Leukocyte immunoglobulin-like receptor subfamily B member 5 (LILRB5) in Homo sapiens

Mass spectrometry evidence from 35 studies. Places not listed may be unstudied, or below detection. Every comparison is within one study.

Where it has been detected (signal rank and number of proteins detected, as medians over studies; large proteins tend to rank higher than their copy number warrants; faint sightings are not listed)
  iPSC-derived macrophages	rank 900 of 7200 (2 studies, 860 to 950)
  monocyte-derived macrophages	rank 1500 of 5700 (3 studies, 1500 to 3500)
  vertebra bone marrow	rank 1500 of 5400 (1 study)
  pelvis bone marrow	rank 1900 of 5500 (1 study)
  synovial membrane	rank 2200 of 7000 (1 study)
  bile duct	rank 2000 of 4600 (1 study)
  vertebra	rank 2500 of 5700 (1 study)
  breast	rank 2900 of 7300 (1 study)
  pelvis	rank 2600 of 5400 (1 study)
  pleura	rank 2600 of 5500 (1 study)
  thoracic aorta	rank 3000 of 6800 (1 study)
  colon mucosa	rank 2600 of 4900 (1 study)
  skin	rank 2800 of 5300 (2 studies, 2700 to 3000)
  subcutaneous adipose tissue	rank 2700 of 4800 (2 studies, 2400 to 3000)
  skull bone marrow	rank 2600 of 4300 (1 study)
  skull	rank 2600 of 4200 (2 studies, 2300 to 3000)
  temporal artery	rank 2800 of 4200 (1 study)
  liver	rank 3300 of 5200 (6 studies, 2200 to 5100)
  colon	rank 3500 of 5800 (2 studies, 2400 to 4700)
  jejunal mucosa	rank 4100 of 6400 (1 study)
  metastatic pancreatic ductal adenocarcinoma tumor	rank 4600 of 7000 (1 study)
  colorectal tumor	rank 6200 of 10000 (1 study)
  head and neck squamous cell carcinoma tumor	rank 6300 of 9200 (1 study)

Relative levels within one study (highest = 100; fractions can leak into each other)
  Kupffer cells 100
  stromal vascular fraction 100, white adipose tissue 24

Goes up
  M2a (M-CSF, then IL-4 and IL-13) vs M1 (GM-CSF, then LPS and IFN-γ), in primary human monocyte-derived macrophages differentiated in vitro from blood CD14+ monocytes: quantified only in M2a (n=4)
  M2c (M-CSF, then IL-10) vs M1 (GM-CSF, then LPS and IFN-γ), in primary human monocyte-derived macrophages differentiated in vitro from blood CD14+ monocytes: quantified only in M2c (n=4)

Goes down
  triple-negative breast tumor vs matched adjacent non-tumor tissue, in surgically resected breast tissue from patients with triple-negative breast cancer: 4.6-fold (n=9)
  colon tumour vs non-tumour mucosa, in extracellular vesicles isolated from the interstitium of human colon tissue: 3.8-fold (n=10)
  colorectal cancer tumor vs adjacent normal tissue, in colon tissue from colorectal cancer patients: 2.5-fold (n=45)
  LPS (24 h) vs unstimulated, in human iPSC-derived macrophages (KOLF2 line) differentiated in culture: 2.9-fold (n=3)
  hepatocellular carcinoma tumor vs adjacent non-tumor tissue, in liver tissue from patients with hepatocellular carcinoma: 2.7-fold (n=124)
  hepatocellular carcinoma tumor vs matched adjacent non-tumor tissue, in liver tissue of hepatocellular carcinoma patients: 3-fold (n=8)

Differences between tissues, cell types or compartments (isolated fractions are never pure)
  whole adipose tissue vs stromal vascular fraction, in Homo sapiens: 3.5-fold lower (n=7)